Rattus norvegicus Smu1 (WD40 repeat-containing protein SMU1)

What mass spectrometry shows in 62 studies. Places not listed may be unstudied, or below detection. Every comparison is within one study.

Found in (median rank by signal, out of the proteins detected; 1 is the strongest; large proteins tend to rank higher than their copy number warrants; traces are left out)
• thymus — no. 490 of 3800 (1 study)
• R28 cells — no. 610 of 4200 (1 study)
• bone marrow mesenchymal stromal cells — no. 880 of 7300 (1 study)
• heart primordium — no. 880 of 7200 (1 study)
• oligodendrocyte precursor cells — no. 640 of 3400 (1 study)
• INS-1E cells — no. 1200 of 10000 (1 study)
• atrial cardiomyocytes — no. 860 of 4400 (1 study)
• primitive heart tube — no. 1200 of 7100 (1 study)
• neurointermediate lobe of pituitary — no. 1400 of 7400 (2 studies, 1300 to 1600)
• INS-1 832/13 cells — no. 980 of 3200 (1 study)
• INS-1 cells — no. 1300 of 5000 (1 study)
• C6 cells — no. 700 of 1300 (1 study)
• astrocytes — no. 1200 of 3700 (1 study)
• RCS cells — no. 1100 of 3400 (1 study)
• ovary — no. 1000 of 2400 (1 study)
• cerebellum molecular layer — no. 1700 of 5100 (1 study)
• testis — no. 1400 of 3000 (4 studies, 1200 to 2100)
• NR8383 cells — no. 1900 of 6000 (1 study)
• hippocampus — no. 2100 of 6800 (4 studies, 900 to 3300)
• prostate — no. 1600 of 3900 (1 study)
• spleen — no. 1300 of 2600 (1 study)
• lung — no. 1800 of 5100 (3 studies, 1400 to 2300)
• cortical neurons — no. 1800 of 4700 (1 study)
• spinal cord — no. 2200 of 6200 (3 studies, 920 to 4900)
• PC12 cells — no. 1800 of 3700 (2 studies, 1700 to 1900)
• submandibular gland — no. 2000 of 4700 (1 study)
• frontal cortex — no. 2500 of 6700 (1 study)
• cardiomyocyte-neuron co-culture — no. 1600 of 2500 (1 study)
• lateral septum — no. 2000 of 3800 (1 study)
• heart — no. 2600 of 6400 (3 studies, 2600 to 3400)
• right atrium — no. 2600 of 5700 (1 study)
• liver — no. 2100 of 3700 (7 studies, 1600 to 3700)
• left atrium — no. 2600 of 5600 (1 study)
• cerebellar white matter — no. 2500 of 4900 (1 study)
• cardiomyocytes — no. 2500 of 4700 (2 studies, 2200 to 2700)
• right ventricle — no. 2600 of 5300 (1 study)
• brain — no. 2200 of 3400 (4 studies, 1900 to 2900)
• left ventricle — no. 2800 of 5400 (1 study)
• kidney — no. 2800 of 5100 (5 studies, 1800 to 3500)
• Sertoli cells — no. 2700 of 4400 (1 study)
• spermatids — no. 2700 of 4200 (1 study)
• trigeminal ganglion — no. 3000 of 4800 (1 study)
• spermatocytes — no. 2800 of 4300 (1 study)
• medial amygdala — no. 3000 of 4500 (1 study)
• glomerulus — no. 3700 of 6200 (1 study)
• nucleus accumbens — no. 3700 of 5900 (2 studies, 3000 to 4400)
• cultured neuronal cells — no. 4200 of 6300 (1 study)

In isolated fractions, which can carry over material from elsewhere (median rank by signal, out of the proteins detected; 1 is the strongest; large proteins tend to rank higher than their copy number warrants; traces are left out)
• forebrain, nucleus — no. 82 of 850 (1 study)
• INS-1E cells, nucleus — no. 340 of 9300 (1 study)
• INS-1E cells, membranes — no. 1100 of 9300 (1 study)
• L6 myoblasts, membranes — no. 1700 of 6200 (1 study)

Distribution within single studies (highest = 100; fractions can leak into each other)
• fractions of INS-1E cells: nucleus 100, whole 14, membranes 14, cytoplasm 2

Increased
• rat PC12 cells (total cell lysate); ATG5 knockout vs wild type: 2.6x (n=3)

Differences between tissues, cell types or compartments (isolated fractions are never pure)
• Rattus norvegicus INS-1E cells; cytoplasm vs total lysate: 13x lower (n=3)
• Rattus norvegicus INS-1E cells; nucleus vs total lysate: 6.6x higher (n=3)
• Rattus norvegicus; testis vs liver, both fresh frozen: 2.7x higher (n=4)
• Rattus norvegicus; testis vs kidney: 1.7x higher (n=4)
• Rattus norvegicus; testis vs liver: 3.2x higher (n=3)

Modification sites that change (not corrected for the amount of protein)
• S95 phosphorylation (Q99M63): rat cardiac cells in an in vitro model of myocardial hypertrophy and fibrosis; myocardial hypertrophy and fibrosis model vs control: 1.7x higher (n=3)